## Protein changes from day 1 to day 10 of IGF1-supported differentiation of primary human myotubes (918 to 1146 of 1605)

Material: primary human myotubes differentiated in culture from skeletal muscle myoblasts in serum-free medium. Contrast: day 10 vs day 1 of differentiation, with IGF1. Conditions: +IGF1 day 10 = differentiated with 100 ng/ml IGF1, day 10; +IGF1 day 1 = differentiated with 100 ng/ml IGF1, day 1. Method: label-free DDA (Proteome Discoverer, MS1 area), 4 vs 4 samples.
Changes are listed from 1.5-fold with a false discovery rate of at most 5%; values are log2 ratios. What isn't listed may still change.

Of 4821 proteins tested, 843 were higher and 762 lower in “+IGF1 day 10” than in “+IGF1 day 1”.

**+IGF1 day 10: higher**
{"symbol": "GYS1", "protein": "Glycogen [starch] synthase, muscle", "log2 fold change": "+1.1", "q": 0.0001}
{"symbol": "DYNLT3", "protein": "Dynein light chain Tctex-type 3", "log2 fold change": "+1.1", "q": 0.0006}
{"symbol": "ASAP3", "protein": "Arf-GAP with SH3 domain, ANK repeat and PH domain-containing protein 3", "log2 fold change": "+1.1", "q": 0.04}
{"symbol": "PTGR2", "protein": "Prostaglandin reductase 2", "log2 fold change": "+1.1", "q": 0.003}
{"symbol": "PLCD1", "protein": "1-phosphatidylinositol 4,5-bisphosphate phosphodiesterase delta-1", "log2 fold change": "+1.1", "q": 0.0002}
{"symbol": "TIMM21", "protein": "Mitochondrial import inner membrane translocase subunit Tim21", "log2 fold change": "+1.1", "q": 0.0008}
{"symbol": "TANC1", "protein": "Protein TANC1", "log2 fold change": "+1.1", "q": 0.03}
{"symbol": "HEBP2", "protein": "Heme-binding protein 2", "log2 fold change": "+1.1", "q": 0.0001}
{"symbol": "ATAD1", "protein": "Outer mitochondrial transmembrane helix translocase", "log2 fold change": "+1.1", "q": 0.001}
{"symbol": "COQ8A", "protein": "Atypical kinase COQ8A, mitochondrial", "log2 fold change": "+1.1", "q": 0.006}
{"symbol": "PRMT5", "protein": "Protein arginine N-methyltransferase 5", "log2 fold change": "+1.0", "q": 0.0007}
{"symbol": "SUN2", "protein": "SUN domain-containing protein 2", "log2 fold change": "+1.0", "q": 0.003}
{"symbol": "OBSCN", "protein": "Obscurin", "log2 fold change": "+1.0", "q": 0.004}
{"symbol": "EML2", "protein": "Echinoderm microtubule-associated protein-like 2", "log2 fold change": "+1.0", "q": 0.001}
{"symbol": "WDR77", "protein": "Methylosome protein WDR77", "log2 fold change": "+1.0", "q": 0.01}
{"symbol": "CDS2", "protein": "Phosphatidate cytidylyltransferase 2", "log2 fold change": "+1.0", "q": 0.002}
{"symbol": "TNS1", "protein": "Tensin-1", "log2 fold change": "+1.0", "q": 0.0008}
{"symbol": "TFCP2", "protein": "Alpha-globin transcription factor CP2", "log2 fold change": "+1.0", "q": 0.004}
{"symbol": "SLC1A5", "protein": "Neutral amino acid transporter B(0)", "log2 fold change": "+1.0", "q": 0.003}
{"symbol": "TOLLIP", "protein": "Toll-interacting protein", "log2 fold change": "+1.0", "q": 0.0005}
{"symbol": "TUBA1A", "protein": "Tubulin alpha-1A chain", "log2 fold change": "+1.0", "q": 0.0002}
{"symbol": "NTMT1", "protein": "N-terminal Xaa-Pro-Lys N-methyltransferase 1", "log2 fold change": "+1.0", "q": 0.005}
{"symbol": "SEPTIN5", "protein": "Septin-5", "log2 fold change": "+1.0", "q": 0.005}
{"symbol": "SYNC", "protein": "Syncoilin", "log2 fold change": "+1.0", "q": 0.0008}
{"symbol": "CCDC124", "protein": "Coiled-coil domain-containing protein 124", "log2 fold change": "+1.0", "q": 0.0006}
{"symbol": "GATD3B", "protein": "Glutamine amidotransferase-like class 1 domain-containing protein 3B, mitochondrial", "log2 fold change": "+1.0", "q": 0.0004}
{"symbol": "MTMR6", "protein": "Phosphatidylinositol-3,5-bisphosphate 3-phosphatase MTMR6", "log2 fold change": "+1.0", "q": 0.0001}
{"symbol": "CLMP", "protein": "CXADR-like membrane protein", "log2 fold change": "+1.0", "q": 0.01}
{"symbol": "PSME4", "protein": "Proteasome activator complex subunit 4", "log2 fold change": "+1.0", "q": 0.002}
{"symbol": "RNF121", "protein": "E3 ubiquitin ligase RNF121", "log2 fold change": "+1.0", "q": 0.02}
{"symbol": "IPO4", "protein": "Importin-4", "log2 fold change": "+1.0", "q": 0.03}
{"symbol": "TP53I11", "protein": "Tumor protein p53-inducible protein 11", "log2 fold change": "+1.0", "q": 0.0003}
{"symbol": "ATL2", "protein": "Atlastin-2", "log2 fold change": "+1.0", "q": 0.004}
{"symbol": "CPNE2", "protein": "Copine-2", "log2 fold change": "+1.0", "q": 0.004}
{"symbol": "EIF4G2", "protein": "Eukaryotic translation initiation factor 4 gamma 2", "log2 fold change": "+1.0", "q": 0.0009}
{"symbol": "MIB1", "protein": "E3 ubiquitin-protein ligase MIB1", "log2 fold change": "+1.0", "q": 0.0004}
{"symbol": "STUB1", "protein": "E3 ubiquitin-protein ligase CHIP", "log2 fold change": "+1.0", "q": 0.006}
{"symbol": "VDAC3", "protein": "Non-selective voltage-gated ion channel VDAC3", "log2 fold change": "+1.0", "q": 0.003}
{"symbol": "AKAP8", "protein": "A-kinase anchor protein 8", "log2 fold change": "+1.0", "q": 0.003}
{"symbol": "GALK1", "protein": "Galactokinase", "log2 fold change": "+1.0", "q": 0.0001}
{"symbol": "PCIF1", "protein": "mRNA (2'-O-methyladenosine-N(6)-)-methyltransferase", "log2 fold change": "+1.0", "q": 0.02}
{"symbol": "ACOT13", "protein": "Acyl-coenzyme A thioesterase 13", "log2 fold change": "+1.0", "q": 0.004}
{"symbol": "POLR2C", "protein": "DNA-directed RNA polymerase II subunit RPB3", "log2 fold change": "+1.0", "q": 0.01}
{"symbol": "CRYAB", "protein": "Alpha-crystallin B chain", "log2 fold change": "+1.0", "q": 0.0003}
{"symbol": "SYNE1", "protein": "Nesprin-1", "log2 fold change": "+1.0", "q": 0.001}
{"symbol": "RYR1", "protein": "Ryanodine receptor 1", "log2 fold change": "+1.0", "q": 0.0007}
{"symbol": "PBLD", "protein": "Phenazine biosynthesis-like domain-containing protein", "log2 fold change": "+1.0", "q": 0.002}
{"symbol": "OXSR1", "protein": "Serine/threonine-protein kinase OSR1", "log2 fold change": "+1.0", "q": 0.001}
{"symbol": "CTHRC1", "protein": "Collagen triple helix repeat-containing protein 1", "log2 fold change": "+1.0", "q": 0.003}
{"symbol": "DSTN", "protein": "Destrin", "log2 fold change": "+1.0", "q": 0.0001}
{"symbol": "PDGFRB", "protein": "Platelet-derived growth factor receptor beta", "log2 fold change": "+1.0", "q": 0.001}
{"symbol": "IFT27", "protein": "Intraflagellar transport protein 27 homolog", "log2 fold change": "+1.0", "q": 0.007}
{"symbol": "DBT", "protein": "Lipoamide acyltransferase component of branched-chain alpha-keto acid dehydrogenase complex, mitochondrial", "log2 fold change": "+1.0", "q": 0.006}
{"symbol": "CRADD", "protein": "Death domain-containing protein CRADD", "log2 fold change": "+1.0", "q": 0.02}
{"symbol": "STIM1", "protein": "Stromal interaction molecule 1", "log2 fold change": "+1.0", "q": 0.001}
{"symbol": "MT-CYB", "protein": "Cytochrome b", "log2 fold change": "+1.0", "q": 0.001}
{"symbol": "SLC39A10", "protein": "Zinc transporter ZIP10", "log2 fold change": "+1.0", "q": 0.0006}
{"symbol": "PCDH7", "protein": "Protocadherin-7", "log2 fold change": "+1.0", "q": 0.0008}
{"symbol": "PIR", "protein": "Pirin", "log2 fold change": "+1.0", "q": 0.04}
{"symbol": "ZNRD2", "protein": "Protein ZNRD2", "log2 fold change": "+1.0", "q": 0.02}
{"symbol": "PPM1B", "protein": "Protein phosphatase 1B", "log2 fold change": "+0.9", "q": 0.01}
{"symbol": "LAMTOR1", "protein": "Ragulator complex protein LAMTOR1", "log2 fold change": "+0.9", "q": 0.0003}
{"symbol": "GGA1", "protein": "ADP-ribosylation factor-binding protein GGA1", "log2 fold change": "+0.9", "q": 0.005}
{"symbol": "NPC2", "protein": "NPC intracellular cholesterol transporter 2", "log2 fold change": "+0.9", "q": 0.0004}
{"symbol": "DDRGK1", "protein": "DDRGK domain-containing protein 1", "log2 fold change": "+0.9", "q": 0.003}
{"symbol": "ALDH1L2", "protein": "Mitochondrial 10-formyltetrahydrofolate dehydrogenase", "log2 fold change": "+0.9", "q": 0.0004}
{"symbol": "HADHA", "protein": "Trifunctional enzyme subunit alpha, mitochondrial", "log2 fold change": "+0.9", "q": 0.0001}
{"symbol": "RUFY3", "protein": "Protein RUFY3", "log2 fold change": "+0.9", "q": 0.004}
{"symbol": "PMVK", "protein": "Phosphomevalonate kinase", "log2 fold change": "+0.9", "q": 0.0003}
{"symbol": "COA3", "protein": "Cytochrome c oxidase assembly factor 3 homolog, mitochondrial", "log2 fold change": "+0.9", "q": 0.0009}
{"symbol": "KIF5B", "protein": "Kinesin-1 heavy chain", "log2 fold change": "+0.9", "q": 0.0003}
{"symbol": "ADPRS", "protein": "ADP-ribosylhydrolase ARH3", "log2 fold change": "+0.9", "q": 0.01}
{"symbol": "AGPAT5", "protein": "1-acyl-sn-glycerol-3-phosphate acyltransferase epsilon", "log2 fold change": "+0.9", "q": 0.004}
{"symbol": "CCNDBP1", "protein": "Cyclin-D1-binding protein 1", "log2 fold change": "+0.9", "q": 0.02}
{"symbol": "PSMC5", "protein": "26S proteasome regulatory subunit 8", "log2 fold change": "+0.9", "q": 0.0003}
{"symbol": "AK2", "protein": "Adenylate kinase 2, mitochondrial", "log2 fold change": "+0.9", "q": 0.001}
{"symbol": "TRMT10C", "protein": "tRNA methyltransferase 10 homolog C", "log2 fold change": "+0.9", "q": 0.004}
{"symbol": "UBR4", "protein": "E3 ubiquitin-protein ligase UBR4", "log2 fold change": "+0.9", "q": 0.001}
{"symbol": "SVIL", "protein": "Supervillin", "log2 fold change": "+0.9", "q": 0.001}
{"symbol": "MOB4", "protein": "MOB-like protein phocein", "log2 fold change": "+0.9", "q": 0.0007}
{"symbol": "DNAJC2", "protein": "DnaJ homolog subfamily C member 2", "log2 fold change": "+0.9", "q": 0.002}
{"symbol": "PRIM2", "protein": "DNA primase large subunit", "log2 fold change": "+0.9", "q": 0.01}
{"symbol": "ATP5F1EP2", "protein": "ATP synthase subunit epsilon-like protein, mitochondrial", "log2 fold change": "+0.9", "q": 0.0002}
{"symbol": "TCAF1", "protein": "TRPM8 channel-associated factor 1", "log2 fold change": "+0.9", "q": 0.007}
{"symbol": "USE1", "protein": "Vesicle transport protein USE1", "log2 fold change": "+0.9", "q": 0.001}
{"symbol": "SERINC1", "protein": "Serine incorporator 1", "log2 fold change": "+0.9", "q": 0.0004}
{"symbol": "MCCC1", "protein": "Methylcrotonoyl-CoA carboxylase subunit alpha, mitochondrial", "log2 fold change": "+0.9", "q": 0.0006}
{"symbol": "RDH11", "protein": "Retinol dehydrogenase 11", "log2 fold change": "+0.9", "q": 0.001}
{"symbol": "LYRM7", "protein": "Complex III assembly factor LYRM7", "log2 fold change": "+0.9", "q": 0.01}
{"symbol": "PTRH2", "protein": "Peptidyl-tRNA hydrolase 2, mitochondrial", "log2 fold change": "+0.9", "q": 0.0008}
{"symbol": "KRT8", "protein": "Keratin, type II cytoskeletal 8", "log2 fold change": "+0.9", "q": 0.002}
{"symbol": "GOLT1B", "protein": "Vesicle transport protein GOT1B", "log2 fold change": "+0.9", "q": 0.0009}
{"symbol": "TPP2", "protein": "Tripeptidyl-peptidase 2", "log2 fold change": "+0.9", "q": 0.0004}
{"symbol": "EIPR1", "protein": "EARP and GARP complex-interacting protein 1", "log2 fold change": "+0.9", "q": 0.006}
{"symbol": "NRAP", "protein": "Nebulin-related-anchoring protein", "log2 fold change": "+0.9", "q": 0.02}
{"symbol": "TRAF6", "protein": "TNF receptor-associated factor 6", "log2 fold change": "+0.9", "q": 0.02}
{"symbol": "MICU1", "protein": "Calcium uptake protein 1, mitochondrial", "log2 fold change": "+0.9", "q": 0.001}
{"symbol": "PPP1R7", "protein": "Protein phosphatase 1 regulatory subunit 7", "log2 fold change": "+0.9", "q": 0.0004}
{"symbol": "DST", "protein": "Dystonin", "log2 fold change": "+0.9", "q": 0.0003}
{"symbol": "FMNL3", "protein": "Formin-like protein 3", "log2 fold change": "+0.9", "q": 0.003}
{"symbol": "PRDX1", "protein": "Peroxiredoxin-1", "log2 fold change": "+0.9", "q": 0.0003}
{"symbol": "TNFAIP8", "protein": "Tumor necrosis factor alpha-induced protein 8", "log2 fold change": "+0.9", "q": 0.02}
{"symbol": "TFRC", "protein": "Transferrin receptor protein 1", "log2 fold change": "+0.9", "q": 0.001}
{"symbol": "PRKAG1", "protein": "5'-AMP-activated protein kinase subunit gamma-1", "log2 fold change": "+0.9", "q": 0.002}
{"symbol": "NME1", "protein": "Nucleoside diphosphate kinase A", "log2 fold change": "+0.9", "q": 0.003}
{"symbol": "ATP5PD", "protein": "ATP synthase peripheral stalk subunit d, mitochondrial", "log2 fold change": "+0.9", "q": 0.002}
{"symbol": "ARHGEF6", "protein": "Rho guanine nucleotide exchange factor 6", "log2 fold change": "+0.9", "q": 0.003}
{"symbol": "PYCR1", "protein": "Pyrroline-5-carboxylate reductase 1, mitochondrial", "log2 fold change": "+0.9", "q": 0.0009}
{"symbol": "FUNDC2", "protein": "FUN14 domain-containing protein 2", "log2 fold change": "+0.9", "q": 0.008}
{"symbol": "PCBD1", "protein": "Pterin-4-alpha-carbinolamine dehydratase", "log2 fold change": "+0.9", "q": 0.002}
{"symbol": "ACAA2", "protein": "3-ketoacyl-CoA thiolase, mitochondrial", "log2 fold change": "+0.9", "q": 0.0004}
{"symbol": "BPHL", "protein": "Serine hydrolase BPHL", "log2 fold change": "+0.9", "q": 0.003}
{"symbol": "UCHL3", "protein": "Ubiquitin carboxyl-terminal hydrolase isozyme L3", "log2 fold change": "+0.9", "q": 0.0006}
{"symbol": "OTUD4", "protein": "OTU domain-containing protein 4", "log2 fold change": "+0.9", "q": 0.001}

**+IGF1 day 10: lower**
{"gene": "LHPP", "description": "Phospholysine phosphohistidine inorganic pyrophosphate phosphatase", "log2 fold change": -0.9, "q": 0.003}
{"gene": "MPRIP", "description": "Myosin phosphatase Rho-interacting protein", "log2 fold change": -0.9, "q": 0.0008}
{"gene": "GPD2", "description": "Glycerol-3-phosphate dehydrogenase, mitochondrial", "log2 fold change": -0.9, "q": 0.0004}
{"gene": "RBBP7", "description": "Histone-binding protein RBBP7", "log2 fold change": -0.9, "q": 0.003}
{"gene": "CLCC1", "description": "Chloride channel CLIC-like protein 1", "log2 fold change": -0.9, "q": 0.008}
{"gene": "HSD3B7", "description": "3 beta-hydroxysteroid dehydrogenase type 7", "log2 fold change": -0.9, "q": 0.03}
{"gene": "FHL2", "description": "Four and a half LIM domains protein 2", "log2 fold change": -0.9, "q": 0.003}
{"gene": "RP2", "description": "Protein XRP2", "log2 fold change": -0.9, "q": 0.002}
{"gene": "SLC25A13", "description": "Electrogenic aspartate/glutamate antiporter SLC25A13, mitochondrial", "log2 fold change": -0.9, "q": 0.02}
{"gene": "RFC2", "description": "Replication factor C subunit 2", "log2 fold change": -0.9, "q": 0.003}
{"gene": "SMS", "description": "Spermine synthase", "log2 fold change": -0.9, "q": 0.0003}
{"gene": "CD248", "description": "Endosialin", "log2 fold change": -0.9, "q": 0.01}
{"gene": "ENO1", "description": "Alpha-enolase", "log2 fold change": -0.9, "q": 0.0001}
{"gene": "TMPO", "description": "Lamina-associated polypeptide 2, isoforms beta/gamma", "log2 fold change": -0.9, "q": 0.0003}
{"gene": "UTP14A", "description": "U3 small nucleolar RNA-associated protein 14 homolog A", "log2 fold change": -0.9, "q": 0.04}
{"gene": "NUB1", "description": "NEDD8 ultimate buster 1", "log2 fold change": -0.9, "q": 0.01}
{"gene": "CHD4", "description": "Chromodomain-helicase-DNA-binding protein 4", "log2 fold change": -0.9, "q": 0.003}
{"gene": "RFT1", "description": "Man(5)GlcNAc(2)-PP-dolichol translocation protein RFT1", "log2 fold change": -0.9, "q": 0.02}
{"gene": "MARCKS", "description": "Myristoylated alanine-rich C-kinase substrate", "log2 fold change": -0.9, "q": 0.002}
{"gene": "IFI16", "description": "Gamma-interferon-inducible protein 16", "log2 fold change": -0.9, "q": 0.002}
{"gene": "LYAR", "description": "Cell growth-regulating nucleolar protein", "log2 fold change": -0.9, "q": 0.002}
{"gene": "PRPS1", "description": "Ribose-phosphate pyrophosphokinase 1", "log2 fold change": -0.9, "q": 0.001}
{"gene": "RNF20", "description": "E3 ubiquitin-protein ligase BRE1A", "log2 fold change": -0.9, "q": 0.03}
{"gene": "TJP2", "description": "Tight junction protein 2", "log2 fold change": -0.9, "q": 0.009}
{"gene": "FTO", "description": "Alpha-ketoglutarate-dependent dioxygenase FTO", "log2 fold change": -0.9, "q": 0.005}
{"gene": "PIK3C3", "description": "Phosphatidylinositol 3-kinase catalytic subunit type 3", "log2 fold change": -0.9, "q": 0.05}
{"gene": "COG7", "description": "Conserved oligomeric Golgi complex subunit 7", "log2 fold change": -0.9, "q": 0.0006}
{"gene": "GCLM", "description": "Glutamate--cysteine ligase regulatory subunit", "log2 fold change": -0.9, "q": 0.0003}
{"gene": "LDHA", "description": "L-lactate dehydrogenase A chain", "log2 fold change": -0.9, "q": 0.0001}
{"gene": "SUMO4", "description": "Small ubiquitin-related modifier 4", "log2 fold change": -0.9, "q": 0.0004}
{"gene": "CTR9", "description": "RNA polymerase-associated protein CTR9 homolog", "log2 fold change": -0.9, "q": 0.03}
{"gene": "PEG10", "description": "Retrotransposon-derived protein PEG10", "log2 fold change": -0.9, "q": 0.02}
{"gene": "NOC2L", "description": "Nucleolar complex protein 2 homolog", "log2 fold change": -0.9, "q": 0.007}
{"gene": "SLC7A5", "description": "Large neutral amino acids transporter small subunit 1", "log2 fold change": -0.9, "q": 0.002}
{"gene": "TAOK2", "description": "Serine/threonine-protein kinase TAO2", "log2 fold change": -0.9, "q": 0.02}
{"gene": "SAP30BP", "description": "SAP30-binding protein", "log2 fold change": -0.9, "q": 0.003}
{"gene": "PPP1CC", "description": "Serine/threonine-protein phosphatase PP1-gamma catalytic subunit", "log2 fold change": -0.9, "q": 0.002}
{"gene": "PLCB3", "description": "1-phosphatidylinositol 4,5-bisphosphate phosphodiesterase beta-3", "log2 fold change": -0.9, "q": 0.002}
{"gene": "PPIE", "description": "Peptidyl-prolyl cis-trans isomerase E", "log2 fold change": -0.9, "q": 0.05}
{"gene": "H2AC20", "description": "Histone H2A type 2-C", "log2 fold change": -0.9, "q": 0.0006}
{"gene": "PKN2", "description": "Serine/threonine-protein kinase N2", "log2 fold change": -0.9, "q": 0.01}
{"gene": "STX6", "description": "Syntaxin-6", "log2 fold change": -0.9, "q": 0.02}
{"gene": "HTRA3", "description": "Serine protease HTRA3", "log2 fold change": -0.8, "q": 0.0004}
{"gene": "CUL4B", "description": "Cullin-4B", "log2 fold change": -0.8, "q": 0.002}
{"gene": "OSBPL8", "description": "Oxysterol-binding protein-related protein 8", "log2 fold change": -0.8, "q": 0.003}
{"gene": "CSRP1", "description": "Cysteine and glycine-rich protein 1", "log2 fold change": -0.8, "q": 0.003}
{"gene": "ERBIN", "description": "Erbin", "log2 fold change": -0.8, "q": 0.002}
{"gene": "SELENOH", "description": "Selenoprotein H", "log2 fold change": -0.8, "q": 0.002}
{"gene": "NXT1", "description": "NTF2-related export protein 1", "log2 fold change": -0.8, "q": 0.03}
{"gene": "GOLIM4", "description": "Golgi integral membrane protein 4", "log2 fold change": -0.8, "q": 0.007}
{"gene": "FBXO7", "description": "F-box only protein 7", "log2 fold change": -0.8, "q": 0.01}
{"gene": "PGM2", "description": "Phosphopentomutase", "log2 fold change": -0.8, "q": 0.001}
{"gene": "MARVELD1", "description": "MARVEL domain-containing protein 1", "log2 fold change": -0.8, "q": 0.005}
{"gene": "HM13", "description": "Signal peptide peptidase", "log2 fold change": -0.8, "q": 0.0003}
{"gene": "FMR1", "description": "Fragile X messenger ribonucleoprotein 1", "log2 fold change": -0.8, "q": 0.01}
{"gene": "MSH6", "description": "DNA mismatch repair protein Msh6", "log2 fold change": -0.8, "q": 0.02}
{"gene": "CTBP2", "description": "C-terminal-binding protein 2", "log2 fold change": -0.8, "q": 0.005}
{"gene": "NIBAN2", "description": "Protein Niban 2", "log2 fold change": -0.8, "q": 0.0006}
{"gene": "ACTL6A", "description": "Actin-like protein 6A", "log2 fold change": -0.8, "q": 0.001}
{"gene": "PIK3C2A", "description": "Phosphatidylinositol 4-phosphate 3-kinase C2 domain-containing subunit alpha", "log2 fold change": -0.8, "q": 0.005}
{"gene": "TMEM214", "description": "Transmembrane protein 214", "log2 fold change": -0.8, "q": 0.003}
{"gene": "TSPYL5", "description": "Testis-specific Y-encoded-like protein 5", "log2 fold change": -0.8, "q": 0.02}
{"gene": "MYO1E", "description": "Unconventional myosin-Ie", "log2 fold change": -0.8, "q": 0.001}
{"gene": "LRPAP1", "description": "Alpha-2-macroglobulin receptor-associated protein", "log2 fold change": -0.8, "q": 0.0003}
{"gene": "DHX15", "description": "ATP-dependent RNA helicase DHX15", "log2 fold change": -0.8, "q": 0.0004}
{"gene": "DBR1", "description": "Lariat debranching enzyme", "log2 fold change": -0.8, "q": 0.01}
{"gene": "HNRNPH1", "description": "Heterogeneous nuclear ribonucleoprotein H", "log2 fold change": -0.8, "q": 0.0003}
{"gene": "NECAP1", "description": "Adaptin ear-binding coat-associated protein 1", "log2 fold change": -0.8, "q": 0.03}
{"gene": "RANBP10", "description": "Ran-binding protein 10", "log2 fold change": -0.8, "q": 0.002}
{"gene": "RAB43", "description": "Ras-related protein Rab-43", "log2 fold change": -0.8, "q": 0.01}
{"gene": "CASP6", "description": "Caspase-6", "log2 fold change": -0.8, "q": 0.01}
{"gene": "ACTG1", "description": "Actin, cytoplasmic 2", "log2 fold change": -0.8, "q": 0.004}
{"gene": "PPP1R9B", "description": "Neurabin-2", "log2 fold change": -0.8, "q": 0.002}
{"gene": "CYP20A1", "description": "Cytochrome P450 20A1", "log2 fold change": -0.8, "q": 0.007}
{"gene": "TIA1", "description": "Cytotoxic granule associated RNA binding protein TIA1", "log2 fold change": -0.8, "q": 0.001}
{"gene": "ECE1", "description": "Endothelin-converting enzyme 1", "log2 fold change": -0.8, "q": 0.006}
{"gene": "TRAM2", "description": "Translocating chain-associated membrane protein 2", "log2 fold change": -0.8, "q": 0.002}
{"gene": "APMAP", "description": "Adipocyte plasma membrane-associated protein", "log2 fold change": -0.8, "q": 0.0003}
{"gene": "TSR1", "description": "Pre-rRNA-processing protein TSR1 homolog", "log2 fold change": -0.8, "q": 0.02}
{"gene": "SRSF5", "description": "Serine/arginine-rich splicing factor 5", "log2 fold change": -0.8, "q": 0.0005}
{"gene": "ANXA2", "description": "Annexin A2", "log2 fold change": -0.8, "q": 0.0003}
{"gene": "KIAA2013", "description": "Uncharacterized protein KIAA2013", "log2 fold change": -0.8, "q": 0.007}
{"gene": "NUP37", "description": "Nucleoporin Nup37", "log2 fold change": -0.8, "q": 0.002}
{"gene": "DOCK7", "description": "Dedicator of cytokinesis protein 7", "log2 fold change": -0.8, "q": 0.002}
{"gene": "ZNF638", "description": "Zinc finger protein 638", "log2 fold change": -0.8, "q": 0.02}
{"gene": "SMPD1", "description": "Sphingomyelin phosphodiesterase", "log2 fold change": -0.8, "q": 0.008}
{"gene": "PTK7", "description": "Inactive tyrosine-protein kinase 7", "log2 fold change": -0.8, "q": 0.0009}
{"gene": "SNW1", "description": "SNW domain-containing protein 1", "log2 fold change": -0.8, "q": 0.01}
{"gene": "AAAS", "description": "Aladin", "log2 fold change": -0.8, "q": 0.009}
{"gene": "PIK3R4", "description": "Phosphoinositide 3-kinase regulatory subunit 4", "log2 fold change": -0.8, "q": 0.005}
{"gene": "STX2", "description": "Syntaxin-2", "log2 fold change": -0.8, "q": 0.02}
{"gene": "ARL6IP1", "description": "ADP-ribosylation factor-like protein 6-interacting protein 1", "log2 fold change": -0.8, "q": 0.0009}
{"gene": "UGDH", "description": "UDP-glucose 6-dehydrogenase", "log2 fold change": -0.8, "q": 0.0006}
{"gene": "SRSF11", "description": "Serine/arginine-rich splicing factor 11", "log2 fold change": -0.8, "q": 0.007}
{"gene": "FNTB", "description": "Protein farnesyltransferase subunit beta", "log2 fold change": -0.8, "q": 0.001}
{"gene": "TCERG1", "description": "Transcription elongation regulator 1", "log2 fold change": -0.8, "q": 0.002}
{"gene": "EXOSC1", "description": "Exosome complex component CSL4", "log2 fold change": -0.8, "q": 0.007}
{"gene": "ABCB10", "description": "ATP-binding cassette sub-family B member 10, mitochondrial", "log2 fold change": -0.8, "q": 0.004}
{"gene": "CDKN2AIP", "description": "CDKN2A-interacting protein", "log2 fold change": -0.8, "q": 0.007}
{"gene": "MAN2B2", "description": "Epididymis-specific alpha-mannosidase", "log2 fold change": -0.8, "q": 0.04}
{"gene": "ACTB", "description": "Actin, cytoplasmic 1", "log2 fold change": -0.8, "q": 0.004}
{"gene": "PPIG", "description": "Peptidyl-prolyl cis-trans isomerase G", "log2 fold change": -0.8, "q": 0.03}
{"gene": "NUDT5", "description": "ADP-sugar pyrophosphatase", "log2 fold change": -0.8, "q": 0.0006}
{"gene": "CTNNA2", "description": "Catenin alpha-2", "log2 fold change": -0.8, "q": 0.0009}
{"gene": "CXCL12", "description": "Stromal cell-derived factor 1", "log2 fold change": -0.8, "q": 0.04}
{"gene": "EHHADH", "description": "Peroxisomal bifunctional enzyme", "log2 fold change": -0.8, "q": 0.02}
{"gene": "LTV1", "description": "Protein LTV1 homolog", "log2 fold change": -0.8, "q": 0.01}
{"gene": "CAVIN1", "description": "Caveolae-associated protein 1", "log2 fold change": -0.8, "q": 0.0009}
{"gene": "CCDC12", "description": "Coiled-coil domain-containing protein 12", "log2 fold change": -0.8, "q": 0.02}
{"gene": "RCC2", "description": "Protein RCC2", "log2 fold change": -0.8, "q": 0.005}
{"gene": "H3C15", "description": "Histone H3.2", "log2 fold change": -0.8, "q": 0.003}
{"gene": "TUBG1", "description": "Tubulin gamma-1 chain", "log2 fold change": -0.8, "q": 0.001}
{"gene": "TSPAN6", "description": "Tetraspanin-6", "log2 fold change": -0.8, "q": 0.006}
{"gene": "PC", "description": "Pyruvate carboxylase, mitochondrial", "log2 fold change": -0.8, "q": 0.0005}
{"gene": "OSTF1", "description": "Osteoclast-stimulating factor 1", "log2 fold change": -0.8, "q": 0.003}